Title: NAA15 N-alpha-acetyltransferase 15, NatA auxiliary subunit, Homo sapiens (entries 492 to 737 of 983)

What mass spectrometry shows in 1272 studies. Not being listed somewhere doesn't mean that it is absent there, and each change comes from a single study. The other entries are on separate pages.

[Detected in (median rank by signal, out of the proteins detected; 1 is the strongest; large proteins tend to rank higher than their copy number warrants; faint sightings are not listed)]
- SK-N-BE(2)-C cells | rank 1300 of 4700 (1 study)
- mobilized peripheral blood CD34+ cells | rank 1700 of 8300 (1 study)
- peripheral blood leukemia cells | rank 1400 of 5600 (3 studies, 1300 to 1800)
- NT2 cells | rank 1500 of 6100 (2 studies)
- SK-N-SH cells (Homo sapiens with Japanese encephalitis virus) | rank 1100 of 3200 (1 study)
- telencephalic organoids | rank 1400 of 5900 (1 study)
- BxPC-3 cells | rank 1100 of 3300 (3 studies, 1000 to 1100)
- brown adipocytes | rank 1000 of 3100 (1 study)
- peripheral blood leukocytes | rank 1200 of 4100 (1 study)
- iPSC-derived neurons | rank 1600 of 6800 (6 studies, 1100 to 2200)
- AC16 cells | rank 1500 of 6500 (2 studies, 1400 to 1700)
- leukemic stem/progenitor cells | rank 1700 of 7800 (1 study)
- synovial membrane | rank 1600 of 7000 (1 study)
- NCI-H2030 cells | rank 1400 of 5600 (2 studies, 1100 to 1800)
- stem cell-derived islets | rank 1300 of 4700 (1 study)
- HMEC-1 cells | rank 1100 of 3300 (1 study)
- Purkinje cells | rank 1100 of 3400 (1 study)
- white matter | rank 1600 of 6900 (1 study)
- neural stem cell spheroids | rank 1000 of 2600 (1 study)
- coronary artery endothelial cells | rank 1200 of 3900 (4 studies, 610 to 2100)
- iPSC-derived microglia | rank 1600 of 6500 (3 studies, 640 to 1900)
- neuroepithelial stem cells | rank 1100 of 3200 (1 study)
- NCI-H23 cells | rank 1400 of 5400 (2 studies, 1300 to 1600)
- SK-N-SH cells (Homo sapiens with West Nile virus) | rank 1100 of 3200 (1 study)
- ascending colon | rank 930 of 2300 (1 study)
- MDA-MB-415 cells | rank 1200 of 4000 (1 study)
- medulloblastoma | rank 1700 of 7700 (2 studies, 1600 to 1900)
- bronchial epithelial cells | rank 1300 of 4600 (2 studies, 890 to 1800)
- Hs 766T cells | rank 1000 of 2700 (1 study)
- SU-DIPGXIII cells | rank 1000 of 2600 (1 study)
- astrocytes (Homo sapiens with Human immunodeficiency virus 1 with Severe acute respiratory syndrome coronavirus 2) | rank 1500 of 5600 (1 study)
- iPSC-derived neural stem cells | rank 770 of 1500 (1 study)
- CD4+ T cells | rank 1400 of 5200 (4 studies, 440 to 3000)
- H1688 cells | rank 930 of 2200 (1 study)
- OVSAHO cells | rank 1400 of 5000 (1 study)
- iPSC-derived neural stem cells (Homo sapiens with Zika virus) | rank 780 of 1500 (1 study)
- hTERT-BJ-5ta fibroblasts | rank 970 of 2300 (1 study)
- podocytes | rank 1000 of 2700 (2 studies, 1000 to 1100)
- prostate cancer organoids | rank 1700 of 7100 (1 study)
- 786-O cells | rank 820 of 1600 (1 study)
- IMR-32 cells | rank 1100 of 3200 (1 study)
- iPSC-derived cardiomyocytes | rank 1400 of 4600 (8 studies, middle half 1100 to 1800)
- OV231 cells | rank 1700 of 7200 (1 study)
- iPSC-derived neural stem cells (Homo sapiens with Dengue virus) | rank 790 of 1500 (1 study)
- choroid plexus organoids | rank 1600 of 6300 (1 study)
- HFF-1 cells (Homo sapiens with Monkeypox virus) | rank 1100 of 3000 (1 study)
- pheochromocytoma cells | rank 1200 of 3600 (1 study)
- pelvis bone marrow | rank 1500 of 5500 (1 study)
- colorectal tumor | rank 1300 of 4000 (5 studies, 650 to 1600)
- T47D cells | rank 1400 of 4300 (8 studies, middle half 490 to 1800)
- 451Lu cells | rank 1300 of 4000 (1 study)
- myotubes | rank 1200 of 3500 (2 studies, 790 to 1700)
- HepaRG cells | rank 980 of 2200 (2 studies, 530 to 1400)
- H1944 cells | rank 1100 of 2700 (1 study)
- kidney tubulointerstitium | rank 1700 of 6800 (1 study)
- iPSC-derived podocytes | rank 1200 of 3400 (1 study)
- DKFZ-BT40 cells | rank 1600 of 5600 (1 study)
- PL45 cells | rank 1100 of 2500 (1 study)
- ventricular zone | rank 1100 of 2600 (1 study)
- medulloblastoma tumor | rank 1900 of 8300 (1 study)
- double-positive cells | rank 1600 of 5800 (1 study)
- astrocytes | rank 1300 of 4000 (3 studies, 1200 to 1500)
- CaOV3 cells | rank 1500 of 5000 (1 study)
- iPSC-derived macrophages | rank 1600 of 5300 (3 studies, 1100 to 3000)
- kidney cortex | rank 1700 of 6200 (1 study)
- ERα-CALUX cells | rank 1500 of 4700 (1 study)
- SUP-T1 cells | rank 1100 of 2700 (2 studies, 850 to 1400)
- pluripotent stem cell-derived neurons | rank 1400 of 4100 (1 study)
- stem cell-derived cardiomyocyte aggregates | rank 1400 of 4000 (1 study)
- cardiac microtissue | rank 1200 of 3300 (1 study)
- pelvis | rank 1600 of 5400 (1 study)
- sperm | rank 1500 of 4500 (6 studies, 960 to 2200)
- articular chondrocytes | rank 1900 of 7200 (1 study)
- soleus muscle | rank 1500 of 4700 (2 studies, 160 to 2800)
- H292 cells | rank 900 of 1700 (1 study)
- PEO1 cells | rank 1700 of 6300 (1 study)
- OMM2.5 cells | rank 1300 of 3400 (1 study)
- conventional CD4+ T cells | rank 1200 of 3000 (1 study)
- neurons | rank 1700 of 5800 (1 study)
- HMC3 cells | rank 2000 of 8100 (2 studies, 850 to 3100)
- esophagus | rank 1500 of 4600 (4 studies, 690 to 1900)
- CD3+ T cells | rank 1200 of 3100 (1 study)
- sonicate fluid | rank 1200 of 2700 (1 study)
- KGN cells | rank 1400 of 4100 (3 studies, 790 to 2600)
- KURAMOCHI cells | rank 1600 of 5100 (1 study)
- iPSC-derived midbrain dopaminergic neurons | rank 1900 of 6800 (2 studies)
- pancreatic tumor | rank 2000 of 7600 (3 studies, 1700 to 2100)
- SK-N-SH cells | rank 1300 of 3300 (1 study)
- CD8+ T cells | rank 1200 of 2800 (2 studies, 1100 to 1300)
- oral squamous cell carcinoma | rank 1600 of 4600 (1 study)
- SW1710 cells | rank 1200 of 2500 (1 study)
- adrenal gland | rank 1900 of 6900 (2 studies, 1700 to 2100)
- left atrium | rank 1700 of 5300 (1 study)
- CFPAC-1 cells | rank 1100 of 2300 (1 study)
- QH cells | rank 1400 of 3500 (1 study)
- BT12 cells | rank 1100 of 2400 (1 study)
- Tig120 fibroblasts | rank 1400 of 3500 (1 study)
- hCMEC/D3 cells | rank 1700 of 5500 (2 studies, 1400 to 2000)
- IMR-90 cells | rank 2000 of 7500 (1 study)
- vertebra bone marrow | rank 1700 of 5400 (1 study)
- UMRC-2 cells | rank 1200 of 2400 (1 study)
- microglia | rank 2000 of 7200 (1 study)
- DKFZ-BT66 cells | rank 1800 of 5700 (1 study)
- thymus | rank 1300 of 3100 (1 study)
- bone marrow mesenchymal progenitor cells | rank 1400 of 3500 (1 study)
- cortical plate | rank 1200 of 2600 (1 study)
- circulating osteoprogenitor cells | rank 1300 of 2900 (1 study)
- lung adenocarcinoma cells | rank 2000 of 7100 (2 studies, 1400 to 2700)
- granulosa cells | rank 1500 of 4000 (4 studies, 1400 to 1700)
- peripheral blood AML blasts | rank 1800 of 5500 (1 study)
- breast tumor | rank 1700 of 4600 (5 studies, 1000 to 2700)
- epidermis | rank 1300 of 2600 (1 study)
- NCM460 cells | rank 900 of 1300 (1 study)
- cerebral cortex | rank 1800 of 5500 (5 studies, 1600 to 3200)
- epidermis of skin equivalent | rank 1500 of 3700 (1 study)
- BT40 cells | rank 1700 of 4600 (1 study)
- SNU-387 cells | rank 2000 of 6300 (2 studies)
- dentate gyrus | rank 1700 of 4900 (1 study)
- cardiac organoids | rank 1800 of 5000 (2 studies, 1400 to 2100)
- HCT-15 cells | rank 1900 of 5900 (2 studies, 340 to 3500)
- liver metastasis | rank 2100 of 7000 (1 study)
- skin-derived mast cells | rank 1600 of 4100 (1 study)
- brainstem organoids | rank 1400 of 3000 (1 study)
- lung | rank 1900 of 5800 (5 studies, 780 to 3000)
- intrahepatic cholangiocarcinoma cell lines | rank 1300 of 2700 (1 study)
- colon | rank 1700 of 4400 (6 studies, 1100 to 2600)
- jejunal enteroids | rank 2100 of 6700 (1 study)
- CA1 region of hippocampus | rank 1900 of 5300 (1 study)
- N/TERT-1 keratinocytes | rank 2200 of 6900 (1 study)
- vertebra | rank 2000 of 5700 (1 study)
- pancreatic stellate cells | rank 1700 of 4200 (1 study)
- intestinal organoid monolayers (Homo sapiens with microbial community) | rank 2100 of 6300 (1 study)
- cultured adipocytes | rank 2000 of 6000 (1 study)
- BeWo b30 cells | rank 1700 of 4000 (1 study)
- hepatic progenitor cells | rank 1600 of 3400 (1 study)
- skin mast cells | rank 1400 of 2900 (1 study)
- regulatory T cells | rank 1500 of 3100 (1 study)
- breast | rank 2200 of 6600 (2 studies, 690 to 3700)
- RH36 cells | rank 1800 of 4300 (1 study)
- HFE cells | rank 1100 of 1700 (1 study)
- frontal cortex | rank 2000 of 5500 (2 studies, 1600 to 2400)
- brain | rank 2000 of 5700 (2 studies, 1800 to 2200)
- patient-derived glioblastoma cells | rank 1700 of 4100 (1 study)
- pancreas | rank 2000 of 5400 (4 studies, 1600 to 2800)
- C3A cells | rank 1600 of 3400 (1 study)
- platelets | rank 1600 of 3500 (5 studies, 1400 to 2400)
- primary hepatocytes | rank 2000 of 5400 (2 studies, 1900 to 2100)
- skin tumor | rank 2200 of 6500 (1 study)
- bone marrow leukemic blasts | rank 1300 of 2200 (1 study)
- cortical neurons | rank 1300 of 2200 (1 study)
- Huh-7 Lunet cells | rank 1400 of 2700 (1 study)
- NCI-H292 cells | rank 1300 of 2000 (1 study)
- adipose tissue mast cells | rank 1500 of 3000 (1 study)
- NUGC cells | rank 1300 of 2200 (1 study)
- olfactory neuroepithelial cells | rank 1500 of 2900 (1 study)
- colon mucosa | rank 1800 of 4200 (3 studies, 1700 to 2000)
- differentiated neurons | rank 1600 of 3200 (1 study)
- interventricular septum | rank 2100 of 5400 (1 study)
- skull | rank 1800 of 4200 (2 studies, 1800 to 1900)
- rectal cancer | rank 1800 of 4000 (1 study)
- monocytes (Homo sapiens with Zika virus) | rank 1500 of 2800 (1 study)
- entorhinal cortex | rank 2000 of 4800 (1 study)
- iPSC-derived endothelial cells | rank 2400 of 6700 (1 study)
- induced hepatocytes | rank 2200 of 5900 (1 study)
- cancer cell lines | rank 2400 of 6900 (2 studies, 390 to 4500)
- perirhinal cortex | rank 2000 of 4900 (1 study)
- pancreatic β-like cell spheroids | rank 1400 of 2400 (1 study)
- skull bone marrow | rank 1900 of 4300 (1 study)
- adipocytes | rank 1800 of 3700 (2 studies, 1200 to 2400)
- skin | rank 1800 of 3600 (8 studies, middle half 1600 to 2300)
- exocrine pancreas parenchyma | rank 2300 of 5900 (1 study)
- tumor interstitial fluid | rank 1400 of 2200 (1 study)
- cardiac fibroblasts | rank 1700 of 3200 (2 studies, 1100 to 2200)
- HFF cells infected with parasites (Toxoplasma gondii with Homo sapiens) | rank 1900 of 4000 (1 study)
- pancreatic tumor epithelium | rank 1700 of 3200 (1 study)
- high-grade glioma | rank 2100 of 4600 (1 study)
- NUGC-4 cells | rank 1500 of 2300 (1 study)
- HK-2 cells | rank 2100 of 4600 (2 studies, 1400 to 2800)
- nasal epithelium ALI culture (Homo sapiens with Severe acute respiratory syndrome coronavirus 2) | rank 2000 of 4300 (1 study)
- cytotrophoblast progenitor cells | rank 1700 of 2900 (1 study)
- left ventricle | rank 2200 of 5000 (5 studies, 1700 to 3000)
- macrophages | rank 1900 of 3600 (2 studies, 1600 to 2200)
- SF188 cells | rank 1600 of 2800 (1 study)
- colorectal adenoma | rank 2200 of 5200 (2 studies, 2100 to 2400)
- iPSC-derived astrocytes | rank 2600 of 6800 (4 studies, 1200 to 3400)
- diffuse intrinsic pontine glioma cells | rank 1600 of 2600 (1 study)
- tonsil | rank 2200 of 5000 (1 study)
- substantia nigra | rank 2200 of 5000 (2 studies, 1800 to 2600)
- hepatocyte spheroids | rank 1900 of 3700 (1 study)
- skeletal muscle myotubes | rank 1800 of 3400 (2 studies, 1500 to 2200)
- cerebellum | rank 1900 of 3700 (2 studies, 1700 to 2200)
- monocytes | rank 1700 of 3000 (3 studies, 1600 to 1800)
- skeletal muscle | rank 2100 of 4200 (5 studies, 1800 to 2700)
- VL-17A cells | rank 2500 of 6100 (1 study)
- nasal epithelium ALI culture | rank 2100 of 4300 (1 study)
- adipose-derived stem cells | rank 1800 of 3100 (1 study)
- thoracic aorta | rank 2700 of 6800 (1 study)
- stratum corneum | rank 1900 of 3500 (1 study)
- AML blasts | rank 2500 of 5800 (2 studies, 1600 to 3400)
- honeycomb cyst airway | rank 2000 of 3500 (1 study)
- esophageal epithelium | rank 1700 of 2500 (1 study)
- ReN-derived astrocytes | rank 1600 of 2300 (1 study)
- H1975 cells | rank 1800 of 3000 (1 study)
- kidney | rank 2500 of 5400 (2 studies, 2400 to 2500)
- cartilage chondrocytes | rank 1900 of 3100 (1 study)
- BJ fibroblasts | rank 1700 of 2500 (1 study)
- neutrophils | rank 1900 of 3100 (4 studies, 1200 to 2300)
- kidney organoids | rank 2100 of 3800 (2 studies, 2000 to 2200)
- blood neutrophils | rank 2200 of 4200 (6 studies, 1600 to 2700)
- IGROV1 cells | rank 2500 of 5200 (1 study)
- hepatocyte-like cells | rank 2000 of 3300 (1 study)
- urinary bladder | rank 2400 of 4600 (1 study)
- dorsolateral prefrontal cortex | rank 1900 of 2800 (1 study)
- LGG275 astrocytoma cells | rank 2600 of 5300 (1 study)
- pancreatic stroma | rank 2600 of 5300 (1 study)
- temporal cortex | rank 2500 of 4800 (2 studies, 2400 to 2600)
- iPSC-derived cardioids | rank 2500 of 4600 (1 study)
- anterior lens capsule | rank 2700 of 5500 (1 study)
- liver | rank 2600 of 4900 (15 studies, middle half 1900 to 2900)
- brainstem | rank 2400 of 4000 (1 study)
- hippocampus | rank 2400 of 4200 (3 studies, 2300 to 2900)
- CD8+ T cell clones | rank 2000 of 2800 (1 study)
- myocardium | rank 2900 of 6000 (1 study)
- thyroid gland | rank 2500 of 4100 (2 studies, 2300 to 2600)
- ileum | rank 2300 of 3500 (1 study)
- SCC-25 cells | rank 2200 of 3300 (1 study)
- CuFi-5 cells | rank 2400 of 3700 (1 study)
- HSC-6 cells | rank 2200 of 3200 (1 study)
- parietal cortex | rank 2400 of 3700 (1 study)
- teratoma | rank 2300 of 3400 (1 study)
- hepatocytes | rank 2600 of 4100 (5 studies, 2200 to 3400)
- tumor-associated macrophages | rank 2900 of 4700 (2 studies, 1500 to 4200)
- subcutaneous adipose tissue | rank 2900 of 4800 (2 studies, 2200 to 3600)
- endometrium | rank 2700 of 4000 (1 study)
- blastocyst | rank 3400 of 5800 (1 study)
- jejunal mucosa | rank 3900 of 6400 (1 study)
- germinal vesicle oocytes | rank 3800 of 6000 (1 study)
- 2-cell embryo | rank 4200 of 6100 (1 study)
- jejunal enterocytes | rank 4200 of 6200 (1 study)

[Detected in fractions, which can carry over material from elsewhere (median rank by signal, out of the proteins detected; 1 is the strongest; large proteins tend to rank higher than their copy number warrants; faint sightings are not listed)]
- K562 cells, NP-40-soluble fraction | rank 110 of 5400 (1 study)
- fibroblasts, cytosol (Homo sapiens with Murine respirovirus) | rank 120 of 5900 (1 study)
- fibroblasts, cytosol | rank 120 of 6100 (1 study)
- Huh7 cells, cytoplasm | rank 150 of 5700 (1 study)
- RT4 cells, amyloid fraction | rank 94 of 1300 (1 study)
- MOLM-13 cells, mitochondria | rank 150 of 2100 (1 study)
- Expi293F cells, extracellular vesicles | rank 180 of 2900 (1 study)